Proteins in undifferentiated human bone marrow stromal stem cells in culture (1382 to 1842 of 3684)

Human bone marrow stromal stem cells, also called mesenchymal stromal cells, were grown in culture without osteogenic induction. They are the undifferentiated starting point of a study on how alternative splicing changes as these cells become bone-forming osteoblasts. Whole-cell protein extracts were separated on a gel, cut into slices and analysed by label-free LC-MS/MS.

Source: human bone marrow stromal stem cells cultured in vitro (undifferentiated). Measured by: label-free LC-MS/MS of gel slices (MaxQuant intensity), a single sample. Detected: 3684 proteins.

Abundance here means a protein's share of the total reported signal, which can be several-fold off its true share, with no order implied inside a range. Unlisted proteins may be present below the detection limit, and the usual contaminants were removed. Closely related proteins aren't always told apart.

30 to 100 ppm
ABCC1 (Multidrug resistance-associated protein 1); ABCF3 (ATP-binding cassette sub-family F member 3); ACAA1 (3-ketoacyl-CoA thiolase, peroxisomal); ACAD9 (Complex I assembly factor ACAD9, mitochondrial); ACOT9 (Acyl-coenzyme A thioesterase 9, mitochondrial); ACSL1 (Long-chain-fatty-acid--CoA ligase 1); ADAM10 (Disintegrin and metalloproteinase domain-containing protein 10); ADAR (Double-stranded RNA-specific adenosine deaminase); ADD3 (Gamma-adducin); AHNAK2 (Protein AHNAK2); AHSA1 (Activator of 90 kDa heat shock protein ATPase homolog 1); AIMP2 (Aminoacyl tRNA synthase complex-interacting multifunctional protein 2); AK5 (Adenylate kinase isoenzyme 5); AKR1C3 (Aldo-keto reductase family 1 member C3); ALDH2 (Aldehyde dehydrogenase, mitochondrial); ANAPC7 (Anaphase-promoting complex subunit 7); ANKRD13A (Ankyrin repeat domain-containing protein 13A); ARF6 (ADP-ribosylation factor 6); ARHGEF10 (Rho guanine nucleotide exchange factor 10); ARL3 (ADP-ribosylation factor-like protein 3); ARMC8 (Armadillo repeat-containing protein 8); ARMCX3 (Armadillo repeat-containing X-linked protein 3).
ARPC1A (Actin-related protein 2/3 complex subunit 1A); ARPC5L (Actin-related protein 2/3 complex subunit 5-like protein); ATP1B3 (Sodium/potassium-transporting ATPase subunit beta-3); ATP6V1C1 (V-type proton ATPase subunit C 1); ATP6V1E1 (V-type proton ATPase subunit E 1); AXL (Tyrosine-protein kinase receptor UFO); BAX (Apoptosis regulator BAX); BLVRA (Biliverdin reductase A); CALM3/CALM2/CALM1 (Calmodulin-3); CAPZA2 (F-actin-capping protein subunit alpha-2); CAST (Calpastatin); CC2D1A (Coiled-coil and C2 domain-containing protein 1A); CCDC124 (Coiled-coil domain-containing protein 124); CCDC93 (Coiled-coil domain-containing protein 93); CD9 (CD9 antigen); CDK1 (Cyclin-dependent kinase 1); CERS2 (Ceramide synthase 2); CHMP6 (Charged multivesicular body protein 6); CIRBP (Cold-inducible RNA-binding protein); CLINT1 (Clathrin interactor 1); CLTA (Clathrin light chain A); CLTB (Clathrin light chain B).
CNDP2 (Cytosolic non-specific dipeptidase); CNOT9 (CCR4-NOT transcription complex subunit 9); COMMD4 (COMM domain-containing protein 4); COPG2 (Coatomer subunit gamma-2); COPS8 (COP9 signalosome complex subunit 8); COTL1 (Coactosin-like protein); CPNE3 (Copine-3); CRK (Adapter molecule crk); CRYZ (Quinone oxidoreductase); CSNK2A2 (Casein kinase II subunit alpha'); CTBP1 (C-terminal-binding protein 1); CTHRC1 (Collagen triple helix repeat-containing protein 1); CTR9 (RNA polymerase-associated protein CTR9 homolog); CUL2 (Cullin-2); CUL3 (Cullin-3); CYCS (Cytochrome c); DDX18 (ATP-dependent RNA helicase DDX18); DDX23 (Probable ATP-dependent RNA helicase DDX23); DEK (Protein DEK); DHRS7 (Dehydrogenase/reductase SDR family member 7); DIAPH3 (Protein diaphanous homolog 3); DNAJA1 (DnaJ homolog subfamily A member 1).
DNAJC10 (DnaJ homolog subfamily C member 10); DNAJC8 (DnaJ homolog subfamily C member 8); DNAJC9 (DnaJ homolog subfamily C member 9); DNMT1 (DNA (cytosine-5)-methyltransferase 1); DOCK5 (Dedicator of cytokinesis protein 5); DYNC2H1 (Cytoplasmic dynein 2 heavy chain 1); ECI2 (Enoyl-CoA delta isomerase 2); ECM1 (Extracellular matrix protein 1); EDF1 (Endothelial differentiation-related factor 1); EEF1A2 (Elongation factor 1-alpha 2); EFL1 (Elongation factor-like GTPase 1); EIF2B4 (Translation initiation factor eIF2B subunit delta); EIF2B5 (Translation initiation factor eIF2B subunit epsilon); EIF3K (Eukaryotic translation initiation factor 3 subunit K); EIF4B (Eukaryotic translation initiation factor 4B); ELMO2 (Engulfment and cell motility protein 2); ELOB (Elongin-B); EMC7 (Endoplasmic reticulum membrane protein complex subunit 7); EMC8 (ER membrane protein complex subunit 8); EMD (Emerin); ENDOD1 (Endonuclease domain-containing 1 protein); EPS15 (Epidermal growth factor receptor substrate 15).
EPS8 (Epidermal growth factor receptor kinase substrate 8); EPS8L2 (Epidermal growth factor receptor kinase substrate 8-like protein 2); ERLIN1 (Erlin-1); ERP44 (Endoplasmic reticulum resident protein 44); FADS3 (Fatty acid desaturase 3); FAF1 (FAS-associated factor 1); FARSA (Phenylalanine--tRNA ligase alpha subunit); FAT1 (Protocadherin Fat 1); FHIP2A (FHF complex subunit HOOK interacting protein 2A); FIS1 (Mitochondrial fission 1 protein); FKBP8 (Peptidyl-prolyl cis-trans isomerase FKBP8); FTL (Ferritin light chain); FUCA2 (Plasma alpha-L-fucosidase); GALK1 (Galactokinase); GAPVD1 (GTPase-activating protein and VPS9 domain-containing protein 1); GFM1 (Elongation factor G, mitochondrial); GGH (Gamma-glutamyl hydrolase); GLA (Alpha-galactosidase A); GLT8D1 (Glycosyltransferase 8 domain-containing protein 1); GMFB (Glia maturation factor beta); GMPPA (Mannose-1-phosphate guanylyltransferase regulatory subunit alpha); GNA11 (Guanine nucleotide-binding protein subunit alpha-11).
GNAQ (Guanine nucleotide-binding protein G(q) subunit alpha); GOLGA5 (Golgin subfamily A member 5); GOLIM4 (Golgi integral membrane protein 4); GOLM1 (Golgi membrane protein 1); GORASP2 (Golgi reassembly-stacking protein 2); GRB2 (Growth factor receptor-bound protein 2); GSDME (Gasdermin-E); GTF2F1 (General transcription factor IIF subunit 1); GTPBP1 (GTP-binding protein 1); GUK1 (Guanylate kinase); GYS1 (Glycogen [starch] synthase, muscle); H1-4/H1-3 (Histone H1.4); HEBP1 (Heme-binding protein 1); HEBP2 (Heme-binding protein 2); HIBADH (3-hydroxyisobutyrate dehydrogenase, mitochondrial); HMOX2 (Heme oxygenase 2); HNRNPAB (Heterogeneous nuclear ribonucleoprotein A/B); HNRNPC (Heterogeneous nuclear ribonucleoproteins C1/C2); HNRNPH2 (Heterogeneous nuclear ribonucleoprotein H2); HNRNPUL1 (Heterogeneous nuclear ribonucleoprotein U-like protein 1); HPRT1 (Hypoxanthine-guanine phosphoribosyltransferase); HSPA2 (Heat shock-related 70 kDa protein 2).
IAH1 (Isoamyl acetate-hydrolyzing esterase 1 homolog); IDE (Insulin-degrading enzyme); IGF2BP2 (Insulin-like growth factor 2 mRNA-binding protein 2); IKBKB (Inhibitor of nuclear factor kappa-B kinase subunit beta); IMPA1 (Inositol monophosphatase 1); ITGA1 (Integrin alpha-1); ITPA (Inosine triphosphate pyrophosphatase); KPNA6/KPNA5 (Importin subunit alpha-7); KYAT3 (Kynurenine--oxoglutarate transaminase 3); LAMTOR1 (Ragulator complex protein LAMTOR1); LARP1 (La-related protein 1); LDLR (Low-density lipoprotein receptor); LGALS3 (Galectin-3); LMOD1 (Leiomodin-1); LOX (Protein-lysine 6-oxidase); LOXL2 (Lysyl oxidase homolog 2); LUC7L2/FMC1 (Putative RNA-binding protein Luc7-like 2); MANF (Mesencephalic astrocyte-derived neurotrophic factor); MAPK3 (Mitogen-activated protein kinase 3); MAVS (Mitochondrial antiviral-signaling protein); MEAF6 (Chromatin modification-related protein MEAF6); MEAK7 (MTOR-associated protein MEAK7).
MESD (LRP chaperone MESD); MET (Hepatocyte growth factor receptor); METAP1 (Methionine aminopeptidase 1); METAP2 (Methionine aminopeptidase 2); MGLL (Monoglyceride lipase); MICAL1 ([F-actin]-monooxygenase MICAL1); MINK1 (Misshapen-like kinase 1); MLEC (Malectin); MSH6 (DNA mismatch repair protein Msh6); MTAP (S-methyl-5'-thioadenosine phosphorylase); MTCH2 (Mitochondrial carrier homolog 2); MTOR (Serine/threonine-protein kinase mTOR); MTX2 (Metaxin-2); MXRA7 (Matrix-remodeling-associated protein 7); MXRA8 (Matrix remodeling-associated protein 8); MYO18A (Unconventional myosin-XVIIIa); MYO9B (Unconventional myosin-IXb); NAA25 (N-alpha-acetyltransferase 25, NatB auxiliary subunit); NAA50 (N-alpha-acetyltransferase 50); NAE1 (NEDD8-activating enzyme E1 regulatory subunit); NAPG (Gamma-soluble NSF attachment protein); NAT10 (RNA cytidine acetyltransferase).
NAXE (NAD(P)H-hydrate epimerase); NCAPG (Condensin complex subunit 3); NDUFB4 (NADH dehydrogenase [ubiquinone] 1 beta subcomplex subunit 4); NDUFB9 (NADH dehydrogenase [ubiquinone] 1 beta subcomplex subunit 9); NDUFS7 (NADH dehydrogenase [ubiquinone] iron-sulfur protein 7, mitochondrial); NDUFV2 (NADH dehydrogenase [ubiquinone] flavoprotein 2, mitochondrial); NECTIN2 (Nectin-2); NHERF1 (Na(+)/H(+) exchange regulatory cofactor NHE-RF1); NIT2 (Omega-amidase NIT2); NNMT (Nicotinamide N-methyltransferase); NOP56 (Nucleolar protein 56); NOTCH2 (Neurogenic locus notch homolog protein 2); NPC2 (NPC intracellular cholesterol transporter 2); NPM3 (Nucleoplasmin-3); NRAS (GTPase NRas); NUCB1 (Nucleobindin-1); NUDCD2 (NudC domain-containing protein 2); NUDCD3 (NudC domain-containing protein 3); NUP107 (Nuclear pore complex protein Nup107); NUP35 (Nucleoporin NUP35); NUP43 (Nucleoporin Nup43); NUP62 (Nuclear pore glycoprotein p62).
NUP88 (Nuclear pore complex protein Nup88); NXF1 (Nuclear RNA export factor 1); OPA1 (Dynamin-like GTPase OPA1, mitochondrial); OSBP (Oxysterol-binding protein 1); OTUB1 (Ubiquitin thioesterase OTUB1); PCOLCE (Procollagen C-endopeptidase enhancer 1); PCYT1A (Choline-phosphate cytidylyltransferase A); PCYT2 (Ethanolamine-phosphate cytidylyltransferase); PDCD10 (Programmed cell death protein 10); PDCD6 (Programmed cell death protein 6); PDLIM2 (PDZ and LIM domain protein 2); PDLIM4 (PDZ and LIM domain protein 4); PDS5B (Sister chromatid cohesion protein PDS5 homolog B); PEPD (Xaa-Pro dipeptidase); PEX11B (Peroxisomal membrane protein 11B); PFKM (ATP-dependent 6-phosphofructokinase, muscle type); PFN2 (Profilin-2); PIK3R4 (Phosphoinositide 3-kinase regulatory subunit 4); PIN1 (Peptidyl-prolyl cis-trans isomerase NIMA-interacting 1); PLAA (Phospholipase A-2-activating protein); PLEKHO2 (Pleckstrin homology domain-containing family O member 2); PNPO (Pyridoxine-5'-phosphate oxidase).
PNPT1 (Polyribonucleotide nucleotidyltransferase 1, mitochondrial); POFUT2 (GDP-fucose protein O-fucosyltransferase 2); POLR1A (DNA-directed RNA polymerase I subunit RPA1); PPID (Peptidyl-prolyl cis-trans isomerase D); PPP1R7 (Protein phosphatase 1 regulatory subunit 7); PPP2R5D (Serine/threonine-protein phosphatase 2A 56 kDa regulatory subunit delta isoform); PPP2R5E (Serine/threonine-protein phosphatase 2A 56 kDa regulatory subunit epsilon isoform); PRKACA (cAMP-dependent protein kinase catalytic subunit alpha); PRKAR2A (cAMP-dependent protein kinase type II-alpha regulatory subunit); PRPF6 (Pre-mRNA-processing factor 6); PRPS1 (Ribose-phosphate pyrophosphokinase 1); PSMB2 (Proteasome subunit beta type-2); PSMD14 (26S proteasome non-ATPase regulatory subunit 14); PSME4 (Proteasome activator complex subunit 4); PSMG1 (Proteasome assembly chaperone 1); PTPN11 (Tyrosine-protein phosphatase non-receptor type 11); PXN (Paxillin); QSOX1 (Sulfhydryl oxidase 1); RAB13 (Ras-related protein Rab-13); RAB27A (Ras-related protein Rab-27A); RAB34 (Ras-related protein Rab-34); RABEP2 (Rab GTPase-binding effector protein 2).
RABL3 (Rab-like protein 3); RANBP3 (Ran-binding protein 3); RANBP9 (Ran-binding protein 9); RAP2B (Ras-related protein Rap-2b); RBM14 (RNA-binding protein 14); RCC2 (Protein RCC2); RELCH (RAB11-binding protein RELCH); RHEB (GTP-binding protein Rheb); RIC8A (Chaperone Ric-8A); RMDN1 (Regulator of microtubule dynamics protein 1); RND3 (Rho-related GTP-binding protein RhoE); RNF40 (E3 ubiquitin-protein ligase BRE1B); RO60 (RNA-binding protein RO60); RPAP3 (RNA polymerase II-associated protein 3); RPL22 (Large ribosomal subunit protein eL22); RPL32 (Large ribosomal subunit protein eL32); RPL34 (Large ribosomal subunit protein eL34); RPL35A (Large ribosomal subunit protein eL33); RPL37A (Large ribosomal subunit protein eL43); RPLP2 (Large ribosomal subunit protein P2); RPS15 (Small ribosomal subunit protein uS19); RPS6KA3 (Ribosomal protein S6 kinase alpha-3).
RSL1D1 (Ribosomal L1 domain-containing protein 1); RUFY1 (RUN and FYVE domain-containing protein 1); SAMHD1 (Deoxynucleoside triphosphate triphosphohydrolase SAMHD1); SAR1B (Small COPII coat GTPase SAR1B); SARNP (SAP domain-containing ribonucleoprotein); SCPEP1 (Retinoid-inducible serine carboxypeptidase); SDF2 (Stromal cell-derived factor 2); SDHB (Succinate dehydrogenase [ubiquinone] iron-sulfur subunit, mitochondrial); SEC11A (Signal peptidase complex catalytic subunit SEC11A); SEC23IP (SEC23-interacting protein); SEC61B (Protein transport protein Sec61 subunit beta); SEPTIN10 (Septin-10); SF3B4 (Splicing factor 3B subunit 4); SGPL1 (Sphingosine-1-phosphate lyase 1); SH3BP4 (SH3 domain-binding protein 4); SKIC8 (Superkiller complex protein 8); SLC25A10 (Mitochondrial dicarboxylate carrier); SLC25A24 (Mitochondrial adenyl nucleotide antiporter SLC25A24); SMAP (Small acidic protein); SMARCC1 (SWI/SNF complex subunit SMARCC1); SMU1 (WD40 repeat-containing protein SMU1); SMURF2/SMURF1 (E3 ubiquitin-protein ligase SMURF2).
SNW1 (SNW domain-containing protein 1); SPART (Spartin); SPTLC1 (Serine palmitoyltransferase 1); SRP14 (Signal recognition particle 14 kDa protein); SRSF7 (Serine/arginine-rich splicing factor 7); SRSF9 (Serine/arginine-rich splicing factor 9); SSR1 (Translocon-associated protein subunit alpha); ST13/ST13P5/ST13P4 (Hsc70-interacting protein); STAM2 (Signal transducing adapter molecule 2); STIM1 (Stromal interaction molecule 1); STOM (Stomatin); STX8 (Syntaxin-8); STXBP3 (Syntaxin-binding protein 3); SUB1 (Activated RNA polymerase II transcriptional coactivator p15); SULF1 (Extracellular sulfatase Sulf-1); SUMO2 (Small ubiquitin-related modifier 2); SYNJ2 (Synaptojanin-2); TBC1D9B (TBC1 domain family member 9B); TBCA (Tubulin-specific chaperone A); TCERG1 (Transcription elongation regulator 1); TCIRG1 (V-type proton ATPase 116 kDa subunit a 3); THOP1 (Thimet oligopeptidase).
THUMPD1 (THUMP domain-containing protein 1); THUMPD3 (tRNA (guanine(6)-N(2))-methyltransferase THUMP3); TJP2 (Tight junction protein 2); TK1 (Thymidine kinase, cytosolic); TKFC (Triokinase/FMN cyclase); TM9SF4 (Transmembrane 9 superfamily member 4); TMX2 (Thioredoxin-related transmembrane protein 2); TOMM34 (Mitochondrial import receptor subunit TOM34); TOR1A (Torsin-1A); TOR1AIP2 (Torsin-1A-interacting protein 2); TPBG (Trophoblast glycoprotein); TRAM1 (Translocating chain-associated membrane protein 1); TRAPPC3 (Trafficking protein particle complex subunit 3); TRIM22 (E3 ubiquitin-protein ligase TRIM22); TRIM25 (E3 ubiquitin/ISG15 ligase TRIM25); TRIM26 (Tripartite motif-containing protein 26); TRIOBP (TRIO and F-actin-binding protein); TRIP11 (Thyroid receptor-interacting protein 11); TSPAN10 (Tetraspanin-10); TSR1 (Pre-rRNA-processing protein TSR1 homolog); TTC1 (Tetratricopeptide repeat protein 1); UBA3 (NEDD8-activating enzyme E1 catalytic subunit).
VAC14 (Protein VAC14 homolog); VASN (Vasorin); VBP1 (Prefoldin subunit 3); VPS13C (Intermembrane lipid transfer protein VPS13C); VPS28 (Vacuolar protein sorting-associated protein 28 homolog); VPS33A (Vacuolar protein sorting-associated protein 33A); VPS51 (Vacuolar protein sorting-associated protein 51 homolog); WASF2 (Actin-binding protein WASF2); WDR11 (WD repeat-containing protein 11); WDR18 (WD repeat-containing protein 18); XPO7 (Exportin-7); YIF1A (Protein YIF1A); YKT6 (Synaptobrevin homolog YKT6).

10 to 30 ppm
ADRM1 (Proteasomal ubiquitin receptor ADRM1); AHCYL1/AHCYL2 (S-adenosylhomocysteine hydrolase-like protein 1); AKR7A2 (Aflatoxin B1 aldehyde reductase member 2); ALYREF (THO complex subunit 4); ARAF (Serine/threonine-protein kinase A-Raf); ARMT1 (Damage-control phosphatase ARMT1); ARPIN (Arpin); ATP6V1D (V-type proton ATPase subunit D); BCLAF1 (Bcl-2-associated transcription factor 1); BDH2 (Dehydrogenase/reductase SDR family member 6); BIN1 (Myc box-dependent-interacting protein 1); BRI3BP (BRI3-binding protein); CD2BP2 (CD2 antigen cytoplasmic tail-binding protein 2); CMAS (N-acylneuraminate cytidylyltransferase); CNPY2 (Protein canopy homolog 2); COPS7A (COP9 signalosome complex subunit 7a); COPS7B (COP9 signalosome complex subunit 7b).
CORO7/PAM16 (Coronin-7); CPT2 (Carnitine O-palmitoyltransferase 2, mitochondrial); CRYBG1 (Beta/gamma crystallin domain-containing protein 1); DAB2 (Disabled homolog 2); DBR1 (Lariat debranching enzyme); DCPS (m7GpppX diphosphatase); DENR (Density-regulated protein); DHFR (Dihydrofolate reductase); DIABLO (Diablo IAP-binding mitochondrial protein); DNAAF5 (Dynein axonemal assembly factor 5); DNAJC19 (Mitochondrial import inner membrane translocase subunit TIM14); DNPH1 (5-hydroxymethyl-dUMP N-hydrolase); ECHDC1 (Ethylmalonyl-CoA decarboxylase); EDC4 (Enhancer of mRNA-decapping protein 4); EFCAB5 (EF-hand calcium-binding domain-containing protein 5); EHBP1L1 (EH domain-binding protein 1-like protein 1); EIF3J (Eukaryotic translation initiation factor 3 subunit J).
EIF4E (Eukaryotic translation initiation factor 4E); ELOC (Elongin-C); EXOSC3 (Exosome complex component RRP40); FBXO7 (F-box only protein 7); FKBP2 (Peptidyl-prolyl cis-trans isomerase FKBP2); GATD3 (Glutamine amidotransferase-like class 1 domain-containing protein 3, mitochondrial); GCDH (Glutaryl-CoA dehydrogenase, mitochondrial); GNE (Bifunctional UDP-N-acetylglucosamine 2-epimerase/N-acetylmannosamine kinase); GNL3 (Guanine nucleotide-binding protein-like 3); GPNMB (Transmembrane glycoprotein NMB); GRWD1 (Glutamate-rich WD repeat-containing protein 1); HDAC1 (Histone deacetylase 1); IDH3A (Isocitrate dehydrogenase [NAD] subunit alpha, mitochondrial); IGFBP7 (Insulin-like growth factor-binding protein 7); INTS1 (Integrator complex subunit 1); IVD (Isovaleryl-CoA dehydrogenase, mitochondrial); KIF4A (Chromosome-associated kinesin KIF4A).
KLC2 (Kinesin light chain 2); LANCL1 (Glutathione S-transferase LANCL1); MAN2B2 (Epididymis-specific alpha-mannosidase); MAP2K1 (Dual specificity mitogen-activated protein kinase kinase 1); MAP7D1 (MAP7 domain-containing protein 1); MARCHF5 (E3 ubiquitin-protein ligase MARCHF5); MBD3 (Methyl-CpG-binding domain protein 3); MGST1 (Microsomal glutathione S-transferase 1); MICAL2 ([F-actin]-monooxygenase MICAL2); MPRIP (Myosin phosphatase Rho-interacting protein); MRPL11 (Large ribosomal subunit protein uL11m); MRPS22 (Small ribosomal subunit protein mS22); MYDGF (Myeloid-derived growth factor); MYO1E (Unconventional myosin-Ie); NDRG1 (Protein NDRG1); NHERF2 (Na(+)/H(+) exchange regulatory cofactor NHE-RF2); NHLRC2 (NHL repeat-containing protein 2).
NSDHL (Sterol-4-alpha-carboxylate 3-dehydrogenase, decarboxylating); NUP188 (Nucleoporin NUP188); PAXX (Protein PAXX); PDCL3 (Phosducin-like protein 3); PDE12 (2',5'-phosphodiesterase 12); PEDS1 (Plasmanylethanolamine desaturase 1); PELO (Protein pelota homolog); PKN1 (Serine/threonine-protein kinase N1); PLPBP (Pyridoxal phosphate homeostasis protein); PPCS (Phosphopantothenate--cysteine ligase); PPP4C (Serine/threonine-protein phosphatase 4 catalytic subunit); PSMD10 (26S proteasome non-ATPase regulatory subunit 10); RALY (RNA-binding protein Raly); RER1 (Protein RER1); RETSAT (All-trans-retinol 13,14-reductase); RP2 (Protein XRP2); RPS27L (Ribosomal protein eS27-like).
RRAGC (Ras-related GTP-binding protein C); RRP12 (RRP12-like protein); SCAMP2 (Secretory carrier-associated membrane protein 2); SCFD2 (Sec1 family domain-containing protein 2); SEC16A (Protein transport protein Sec16A); SEC61A1 (Protein transport protein Sec61 subunit alpha isoform 1); SELENBP1 (Methanethiol oxidase); SLC27A4 (Long-chain fatty acid transport protein 4); SLC39A14 (Metal cation symporter ZIP14); SLC4A7 (Sodium bicarbonate cotransporter 3); SMARCA4 (SWI/SNF-related matrix-associated actin-dependent regulator of chromatin subfamily A member 4); SMARCE1 (SWI/SNF-related matrix-associated actin-dependent regulator of chromatin subfamily E member 1); SNX12 (Sorting nexin-12); SRP54 (Signal recognition particle subunit SRP54); STAG1 (Cohesin subunit SA-1); STAT2 (Signal transducer and activator of transcription 2); TBC1D15 (TBC1 domain family member 15).
TBC1D17 (TBC1 domain family member 17); TCEA1 (Transcription elongation factor A protein 1); TCEAL3/TCEAL5/TCEAL6 (Transcription elongation factor A protein-like 3); TENM3 (Teneurin-3); TIMM50 (Mitochondrial import inner membrane translocase subunit TIM50); TMED2 (Transmembrane emp24 domain-containing protein 2); TRIO (Triple functional domain protein); TSG101 (Tumor susceptibility gene 101 protein); TTLL12 (Tubulin--tyrosine ligase-like protein 12); UBASH3B (Ubiquitin-associated and SH3 domain-containing protein B); UBE2M (NEDD8-conjugating enzyme Ubc12); UBE4B (Ubiquitin conjugation factor E4 B); UGGT2 (UDP-glucose:glycoprotein glucosyltransferase 2); USP48 (Ubiquitin carboxyl-terminal hydrolase 48); VPS33B (Vacuolar protein sorting-associated protein 33B); VTA1 (Vacuolar protein sorting-associated protein VTA1 homolog).